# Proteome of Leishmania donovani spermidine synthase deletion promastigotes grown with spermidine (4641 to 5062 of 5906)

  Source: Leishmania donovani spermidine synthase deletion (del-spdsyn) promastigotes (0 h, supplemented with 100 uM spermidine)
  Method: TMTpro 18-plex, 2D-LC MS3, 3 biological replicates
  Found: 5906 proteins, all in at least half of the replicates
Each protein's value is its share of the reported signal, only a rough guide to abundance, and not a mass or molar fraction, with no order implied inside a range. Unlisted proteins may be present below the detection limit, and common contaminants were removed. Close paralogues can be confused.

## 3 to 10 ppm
Symbol,Protein name
LDBPK_010140,Par3_HAL_N_term domain-containing protein
LDBPK_010150,Uncharacterized protein
LDBPK_010160,Sm domain-containing protein
LDBPK_010350,Mitochondrial pyruvate carrier
LDBPK_010750,C2 domain-containing protein
LDBPK_010820,C2H2-type domain-containing protein
LDBPK_010830,"Calcium/potassium channel (CAKC), putative"
LDBPK_020140,"Phosphoglycan beta 1,3 galactosyltransferase"
LDBPK_020200,"Phosphoglycan beta 1,3 galactosyltransferase"
LDBPK_020650,DNA-directed RNA polymerase III subunit RPC3
LDBPK_030250,Transmembrane protein
LDBPK_030720,"Cytochrome c oxidase copper chaperone, putative"
LDBPK_030760,"Serine/threonine-protein kinase, putative"
LDBPK_030850,Uncharacterized protein
LDBPK_040080,Uncharacterized protein
LDBPK_040190,Surface antigen-like protein
LDBPK_040320,"Mitochondrial exoribonuclease DSS-1, putative"
LDBPK_040360,Uncharacterized protein
LDBPK_040470,"ADP-ribosylation factor, putative"
LDBPK_040530,"Zinc finger, C3HC4 type (RING finger) containing protein, putative"
LDBPK_040560,DENN domain-containing protein
LDBPK_040730,Uncharacterized protein
LDBPK_040780,"Heat shock protein, putative"
LDBPK_041020,rRNA biogenesis protein RRP36
LDBPK_050240,"Viscerotropic leishmaniasis antigen, putative"
LDBPK_050430,Calcineurin-like phosphoesterase family protein
LDBPK_050770,Uncharacterized protein
LDBPK_050930,"Ubiquitin-conjugating enzyme, putative"
LDBPK_060160,HD domain-containing protein
LDBPK_060170,Uncharacterized protein
LDBPK_060300,MYND finger domain-like protein
LDBPK_060440,Uncharacterized protein
LDBPK_060520,SpoU_methylase domain-containing protein
LDBPK_060850,Uncharacterized protein
LDBPK_060880,Uncharacterized protein
LDBPK_070170,Maoc family dehydratase-like protein
LDBPK_070740,Uncharacterized protein
LDBPK_071060,Uncharacterized protein
LDBPK_071230,Lipoate-protein ligase-like
LDBPK_080350,Uncharacterized protein
LDBPK_080370,Uncharacterized protein
LDBPK_080740,"Tuzin, putative"
LDBPK_081050,"Suppressive immunomodulating factor, putative"
LDBPK_081090,Pre-mRNA-splicing factor SLU7
LDBPK_090300,CHASE domain-containing protein
LDBPK_090410,G10 protein
LDBPK_090440,Uncharacterized protein
LDBPK_090450,"Protein kinase, putative"
LDBPK_090460,"Protein kinase, putative"
LDBPK_090500,Uncharacterized protein
LDBPK_090550,Uncharacterized protein
LDBPK_090600,TYR_PHOSPHATASE_2 domain-containing protein
LDBPK_090930,Histone h1-like protein
LDBPK_091190,Mitochondrial import inner membrane translocase subunit TIM22
LDBPK_091360,PPPDE domain-containing protein
LDBPK_091450,Uncharacterized protein
LDBPK_100040,Thymidylate kinase-like protein
LDBPK_100390,"Folate/biopterin transporter, putative"
LDBPK_100600,Uncharacterized protein
LDBPK_100950,Uncharacterized protein
LDBPK_101010,Uncharacterized protein
LDBPK_101460,"Fatty acid desaturase, putative"
LDBPK_110160,Exocyst complex component EXOC6/Sec15 N-terminal domain-containing protein
LDBPK_110200,Uncharacterized protein
LDBPK_110460,Uncharacterized protein
LDBPK_110720,Uncharacterized protein
LDBPK_110980,HIT-type domain-containing protein
LDBPK_120041,Uncharacterized protein
LDBPK_120050,SER_THR_PHOSPHATASE domain-containing protein
LDBPK_120070r,Uncharacterized protein
LDBPK_120180,Uncharacterized protein
LDBPK_120250,SAC3_GANP domain-containing protein
LDBPK_120265,Uncharacterized protein
LDBPK_120275,Myotubularin phosphatase domain-containing protein
LDBPK_120450,Uncharacterized protein
LDBPK_120590,PriCT_2 domain-containing protein
LDBPK_120680,Uncharacterized protein
LDBPK_120740,N-ethylmaleimide reductase-like protein
LDBPK_120750,Uncharacterized protein
LDBPK_130050,Ribonuclease
LDBPK_130250,Uncharacterized protein
LDBPK_130320,Sister chromatid cohesion protein
LDBPK_130340,Uncharacterized protein
LDBPK_130380,Histidine phosphatase (Branch 1) family protein
LDBPK_130630,"Calcium-activated chloride channel, putative"
LDBPK_130680,Cytoplasmic tRNA 2-thiolation protein 2
LDBPK_130790,Uncharacterized protein
LDBPK_131220,Uncharacterized protein
LDBPK_140050,Cyclic nucleotide-binding domain-containing protein
LDBPK_140430,C2H2-type domain-containing protein
LDBPK_141060,Hypothetical_protein_conserved
LDBPK_141340,Uncharacterized protein
LDBPK_150120,"Mitochondrial carrier protein, putative"
LDBPK_150360,"Ecotin, putative"
LDBPK_150520,Katanin-like protein
LDBPK_151220,"DnaJ domain/DnaJ central domain containing protein, putative"
LDBPK_151560,Uncharacterized protein
LDBPK_151570,Uncharacterized protein
LDBPK_151620,Uncharacterized protein
LDBPK_151650,Uncharacterized protein
LDBPK_160180,Integral membrane protein
LDBPK_160310,"Protein kinase, putative"
LDBPK_160610,"Histone H3, putative"
LDBPK_160700,LysM domain-containing protein
LDBPK_160850,"Metallopeptidase, putative"
LDBPK_161160,Uncharacterized protein
LDBPK_161310,Uncharacterized protein
LDBPK_161330,Uncharacterized protein
LDBPK_161340,Diacylglycerol kinase (ATP)
LDBPK_161670,Uncharacterized protein
LDBPK_170070,"Mitogen-activated protein kinase kinase 3, putative"
LDBPK_170350,Sm domain-containing protein
LDBPK_170590,Uncharacterized protein
LDBPK_170620,Uncharacterized protein
LDBPK_170630,Uncharacterized protein
LDBPK_170790,Uncharacterized protein
LDBPK_170930,DBR1 domain-containing protein
LDBPK_171130,Uncharacterized protein
LDBPK_171200,3-oxo-5-alpha-steroid 4-dehydrogenase-like protein
LDBPK_171370,Uncharacterized protein
LDBPK_171430,Ubiquitin-like domain-containing protein
LDBPK_180310,Uncharacterized protein
LDBPK_181180,Uncharacterized protein
LDBPK_181480,Uncharacterized protein
LDBPK_181610,Uncharacterized protein
LDBPK_181670,Uncharacterized protein
LDBPK_190060,SH3 domain-containing protein
LDBPK_190470,Nuclear cap binding complex subunit CBP30
LDBPK_190750,Uncharacterized protein
LDBPK_191410,PDZ domain-containing protein
LDBPK_200080,MRG domain-containing protein
LDBPK_200210,Uncharacterized protein
LDBPK_200740,DUF775 domain-containing protein
LDBPK_200990,Uncharacterized protein
LDBPK_201000,Uncharacterized protein
LDBPK_201090,Uncharacterized protein
LDBPK_201270,DUF1935 domain-containing protein
LDBPK_201360,Uncharacterized protein
LDBPK_201480,SET domain-containing protein
LDBPK_201560,Uncharacterized protein
LDBPK_201760,Uncharacterized protein
LDBPK_210050,Uncharacterized protein
LDBPK_210080,"Syntaxin, putative"
LDBPK_210220,Uncharacterized protein
LDBPK_211110,C-CAP/cofactor C-like domain-containing protein
LDBPK_211620,Uncharacterized protein
LDBPK_211690,Methyltransferase-like protein
LDBPK_211750,Uncharacterized protein
LDBPK_211950,Uncharacterized protein
LDBPK_220070,RING-type domain-containing protein
LDBPK_220250,EF-hand domain-containing protein
LDBPK_220320,Uncharacterized protein
LDBPK_220400,Rab-GAP TBC domain-containing protein
LDBPK_220510,Uncharacterized protein
LDBPK_220630,"Protein kinase, putative"
LDBPK_220640,EngB-type G domain-containing protein
LDBPK_220790,Uncharacterized protein
LDBPK_220990,Protein kinase domain-containing protein
LDBPK_221190,Protein arginine methyltransferase NDUFAF7
LDBPK_221250,Uncharacterized protein
LDBPK_230140,"Cyclophilin type peptidyl-prolyl cis-trans isomerase, putative"
LDBPK_230170,Uncharacterized protein
LDBPK_230280,Protein YIPF
LDBPK_230540,Uncharacterized protein
LDBPK_230590,EF-hand domain-containing protein
LDBPK_230650,Uncharacterized protein
LDBPK_230690,Metallo-beta-lactamase family protein-like protein
LDBPK_230870,Uncharacterized protein
LDBPK_230910,G domain-containing protein
LDBPK_231280,HIT domain-containing protein
LDBPK_231420,Uncharacterized protein
LDBPK_231510,Uncharacterized protein
LDBPK_231550,Uncharacterized protein
LDBPK_231750,"Ciliary basal body-associated, B9 family protein"
LDBPK_240200,"Transcription elongation factor, putative"
LDBPK_240390,Uncharacterized protein
LDBPK_240510,Uncharacterized protein
LDBPK_240770,"DNA repair and recombination protein RAD54, putative"
LDBPK_241060,Uncharacterized protein
LDBPK_241090,Trafficking protein particle complex subunit 10
LDBPK_241480,Uncharacterized protein
LDBPK_241500,"Protein kinase, putative"
LDBPK_241520,Uncharacterized protein
LDBPK_241530,Guanine nucleotide-binding protein subunit beta-like protein
LDBPK_241950,"Cyclin 11, putative"
LDBPK_242180,Uncharacterized protein
LDBPK_242280,Uncharacterized protein
LDBPK_242370,General transcription and DNA repair factor IIH helicase subunit XPD
LDBPK_250150,Uncharacterized protein
LDBPK_250210,"Mitochondrial carrier protein, putative"
LDBPK_250330,Uncharacterized protein
LDBPK_250380,Fcf2 domain-containing protein
LDBPK_250400,Uncharacterized protein
LDBPK_250560,Uncharacterized protein
LDBPK_250580,Uncharacterized protein
LDBPK_250660,C2H2-type domain-containing protein
LDBPK_250710,Uncharacterized protein
LDBPK_250790,Uncharacterized protein
LDBPK_251000,EF-hand domain-containing protein
LDBPK_251200,LMBR1-like membrane family protein
LDBPK_252310,COP9 signalosome complex subunit 2
LDBPK_252440,VPS9 domain-containing protein
LDBPK_260320,"Mitotic cyclin, putative"
LDBPK_260340,Vps52 / Sac2 family protein
LDBPK_260710,Uncharacterized protein
LDBPK_260720,"Regulator of chromosome condensation (RCC1) repeat, putative"
LDBPK_260750,RRM domain-containing protein
LDBPK_260880,Uncharacterized protein
LDBPK_261370,Uncharacterized protein
LDBPK_261420,Uncharacterized protein
LDBPK_261430,Uncharacterized protein
LDBPK_261730,Uncharacterized protein
LDBPK_262020,Uncharacterized protein
LDBPK_262500,CDP-diacylglycerol--inositol 3-phosphatidyltransferase
LDBPK_262700,"ATP-binding cassette protein subfamily B, member 2, putative"
LDBPK_270180,Uncharacterized protein
LDBPK_270220,SET domain-containing protein
LDBPK_270760,Uncharacterized protein
LDBPK_270780,Uncharacterized protein
LDBPK_270860,TatD related DNase family protein
LDBPK_270890,Uncharacterized protein
LDBPK_270990,Uncharacterized protein
LDBPK_271250,Uncharacterized protein
LDBPK_271390,Uncharacterized protein
LDBPK_271440,GNAT acetyltransferase family protein
LDBPK_271780,Uncharacterized protein
LDBPK_272080,Uncharacterized protein
LDBPK_272360,Aldo-keto reductase-like protein
LDBPK_272440,Tubulin-tyrosine ligase-like protein
LDBPK_280030,Origin recognition complex subunit 1
LDBPK_280060,Uncharacterized protein
LDBPK_280080,Uncharacterized protein
LDBPK_280160,"RNA binding protein, putative"
LDBPK_280170,"Phopshatase, putative"
LDBPK_280200,Aminotransferase class V domain-containing protein
LDBPK_280510,Uncharacterized protein
LDBPK_280690,"Protein transport protein Sec13, putative"
LDBPK_280830,Uncharacterized protein
LDBPK_281300,Copine i-like protein
LDBPK_281380,J domain-containing protein
LDBPK_281440,Leucine Rich repeat family protein
LDBPK_281510,Amastin-like protein
LDBPK_281710,Phosphonopyruvate decarboxylase-like protein
LDBPK_281780,Protein kinase domain-containing protein
LDBPK_282010,Palmitoyltransferase
LDBPK_282090,Elongation factor G2-like protein
LDBPK_282490,Uncharacterized protein
LDBPK_282630,DUF676 domain-containing protein
LDBPK_282660,MRP protein-like protein
LDBPK_282680,Uncharacterized protein
LDBPK_282840,"Molybdenum cofactor biosynthesis protein, putative"
LDBPK_283130,Component of oligomeric Golgi complex 8
LDBPK_290260,"Thymine-7-hydroxylase, putative"
LDBPK_290340,Arf-GAP domain-containing protein
LDBPK_290590,Ankyrin repeats (3 copies) family protein
LDBPK_290800,Transmembrane protein
LDBPK_290930,Cytochrome b5 heme-binding domain-containing protein
LDBPK_290970,Uncharacterized protein
LDBPK_291040,Transmembrane protein
LDBPK_291380,Uncharacterized protein
LDBPK_291410,Uncharacterized protein
LDBPK_291650,Uncharacterized protein
LDBPK_291790,Thioredoxin domain-containing protein
LDBPK_292030,Uncharacterized protein
LDBPK_292040,Uncharacterized protein
LDBPK_292070,"Protein farnesyltransferase alpha subunit, putative"
LDBPK_292360,Uncharacterized protein
LDBPK_292730,Uncharacterized protein
LDBPK_300190,Uncharacterized protein
LDBPK_300300,Uncharacterized protein
LDBPK_300500,Uncharacterized protein
LDBPK_300620,"Protein kinase, putative"
LDBPK_300910,50S ribosome-binding GTPase family protein
LDBPK_301350,"Vacuolar assembly protein vps41, putative"
LDBPK_301380,Uncharacterized protein
LDBPK_301390,"ATP-binding cassette protein subfamily H, member 3, putative"
LDBPK_301650,Uncharacterized protein
LDBPK_301700,AAA domain-containing protein
LDBPK_301950,Uncharacterized protein
LDBPK_302090,AAA domain-containing protein
LDBPK_302210,C3H1-type domain-containing protein
LDBPK_302230,DUF155 domain-containing protein
LDBPK_302310,Uncharacterized protein
LDBPK_302580,Uncharacterized protein
LDBPK_302970,Phosphoinositide phospholipase C
LDBPK_303220,RRM domain-containing protein
LDBPK_303330,"Serine/threonine phosphatase, putative"
LDBPK_310430,"Calpain-like cysteine peptidase, putative"
LDBPK_310630,Uncharacterized protein
LDBPK_310860,Triacylglycerol lipase-like protein
LDBPK_311710,Uncharacterized protein
LDBPK_311870,Protein kinase-like protein
LDBPK_311940,Uncharacterized protein
LDBPK_312170,Uncharacterized protein
LDBPK_312580,Adrenodoxin-like protein
LDBPK_312620,Ig-like domain-containing protein
LDBPK_312700,Serine/threonine-protein phosphatase
LDBPK_312790,Phosphatidylinositol-4-phosphate 5-kinase-like protein
LDBPK_312800,Uncharacterized protein
LDBPK_313060,NAD(+) diphosphatase
LDBPK_313140,Uncharacterized protein
LDBPK_320040,C3H1-type domain-containing protein
LDBPK_320190,Uncharacterized protein
LDBPK_320290,Uncharacterized protein
LDBPK_320490,"Rtf2 RING-finger containing protein, putative"
LDBPK_320630,Uncharacterized protein
LDBPK_320950,Uncharacterized protein
LDBPK_321180,Mitochondrial carrier protein-like protein
LDBPK_321240,Ankyrin repeats (3 copies) family protein
LDBPK_321300,PTHB1 N-terminus family protein
LDBPK_321780,Uncharacterized protein
LDBPK_321820,"Zinc finger protein 2, putative"
LDBPK_322010,Uncharacterized protein
LDBPK_322230,Uncharacterized protein
LDBPK_322460,Uncharacterized protein
LDBPK_322600,PAP-associated domain-containing protein
LDBPK_322660,Uncharacterized protein
LDBPK_322780,"Cystathionine beta-lyase, putative"
LDBPK_322980,Prefoldin subunit family protein
LDBPK_323020,Uncharacterized protein
LDBPK_323030,Uncharacterized protein
LDBPK_323220,"Chaperone protein DNAj, putative"
LDBPK_323250,Uncharacterized protein
LDBPK_323800,Uncharacterized protein
LDBPK_323840,Uncharacterized protein
LDBPK_324000,Uncharacterized protein
LDBPK_324130,H/ACA ribonucleoprotein complex subunit
LDBPK_330690,EF-hand domain-containing protein
LDBPK_330800,Uncharacterized protein
LDBPK_331030,Uncharacterized protein
LDBPK_331400,Uncharacterized protein
LDBPK_331670,Uncharacterized protein
LDBPK_331890,"Histone-lysine N-methyltransferase, H3 lysine-79 specific"
LDBPK_332050,Transmembrane protein
LDBPK_332170,Protein HGH1 homolog
LDBPK_332220,"Glycerolphosphate mutase, putative"
LDBPK_332790,ThiF domain-containing protein
LDBPK_332980,Uncharacterized protein
LDBPK_333410,ABC transporter family-like protein
LDBPK_340060,Uncharacterized protein
LDBPK_340590,"Translation factor GUF1 homolog, mitochondrial"
LDBPK_340660,Leucine Rich repeat family protein
LDBPK_340680,Uncharacterized protein
LDBPK_340800,Uncharacterized protein
LDBPK_341210,Uncharacterized protein
LDBPK_341220,Dus domain-containing protein
LDBPK_341280,Uncharacterized protein
LDBPK_341290,ATP-dependent RNA helicase-like protein
LDBPK_341340,C3H1-type domain-containing protein
LDBPK_341560,Uncharacterized protein
LDBPK_341750,"Pyroglutamyl-peptidase I (PGP), putative"
LDBPK_342050,Uncharacterized protein
LDBPK_342230,Tr-type G domain-containing protein
LDBPK_342930,Uncharacterized protein
LDBPK_342990,Uncharacterized protein
LDBPK_343060,UBP-type domain-containing protein
LDBPK_343120,Uncharacterized protein
LDBPK_343150,Uncharacterized protein
LDBPK_343370,"Phosphatidylinositol 4-kinase, putative"
LDBPK_343400,PNPLA domain-containing protein
LDBPK_343510,Uncharacterized protein
LDBPK_343710,Protein-serine/threonine kinase
LDBPK_343760,Uncharacterized protein
LDBPK_343820,Arrestin-like N-terminal domain-containing protein
LDBPK_343830,"Peptidase family C78, putative"
LDBPK_343850,Transmembrane protein
LDBPK_344220,Uncharacterized protein
LDBPK_350040,Phosphoinositide phospholipase C
LDBPK_350480,Protein kinase domain family protein
LDBPK_350570,Guanine nucleotide-binding protein subunit beta-like protein
LDBPK_350740,SET domain-containing protein
LDBPK_350790,rRNA adenine N(6)-methyltransferase
LDBPK_350950,Transmembrane protein
LDBPK_351080,Uncharacterized protein
LDBPK_351400,Uncharacterized protein
LDBPK_351590,Uncharacterized protein
LDBPK_351950,Ribosomal protein L32-like protein
LDBPK_352650,Ubiquitin-like domain-containing protein
LDBPK_353090,NADH dehydrogenase [ubiquinone] 1 alpha subcomplex subunit 12
LDBPK_353320,Uncharacterized protein
LDBPK_353500,"DNA-repair protein, putative"
LDBPK_353510,PEROXIDASE_4 domain-containing protein
LDBPK_353580,Uncharacterized protein
LDBPK_353720,NADH dehydrogenase [ubiquinone] 1 beta subcomplex subunit 7
LDBPK_353800,CULLIN_2 domain-containing protein
LDBPK_354130,Uncharacterized protein
LDBPK_354390,Uncharacterized protein
LDBPK_354530,Sm protein F
LDBPK_354970,"DNA replication factor, putative"
LDBPK_355180,G domain-containing protein
LDBPK_360120,Uncharacterized protein
LDBPK_360130,mRNA (guanine-N(7))-methyltransferase
LDBPK_360320,"NUDIX hydrolase protein, conserved"
LDBPK_361020,Uncharacterized protein
LDBPK_361130,"Ribosomal protein L24, putative"
LDBPK_361150,Uncharacterized protein
LDBPK_361540,Hypothetical_protein_conserved
LDBPK_362090,"Serine/threonine protein phosphatase 2B catalytic subunit A2, putative"
LDBPK_362190,TPR repeat family protein
LDBPK_362320,Uncharacterized protein
LDBPK_362650,Uncharacterized protein
LDBPK_363260,Uncharacterized protein
LDBPK_363300,"ADP-ribosylation factor GTPase activating protein, putative"
LDBPK_363330,ATP pyrophosphate-lyase
LDBPK_364300,Glycosyl hydrolase-like protein
LDBPK_364310,Uncharacterized protein
LDBPK_364520,SET domain-containing protein
LDBPK_365020,200 kDa antigen p200
LDBPK_365130,Uncharacterized protein
LDBPK_365420,"Helicase, putative"
LDBPK_365440,Uncharacterized protein
LDBPK_365670,Macrocin-O-methyltransferase (TylF) family protein
LDBPK_365710,Uncharacterized protein
LDBPK_366020,Uncharacterized protein
LDBPK_366060,Uncharacterized protein
LDBPK_366120,A44l protein-like protein
LDBPK_366330,"Rab-like GTPase activating protein, putative"
LDBPK_366380,Cytoplasmic tRNA 2-thiolation protein 1
LDBPK_366540,"Glucose transporter, lmgt3"
LDBPK_366730,Uncharacterized protein
LDBPK_367050,Uncharacterized protein
LDBPK_367180,RNA_lig_T4_1 domain-containing protein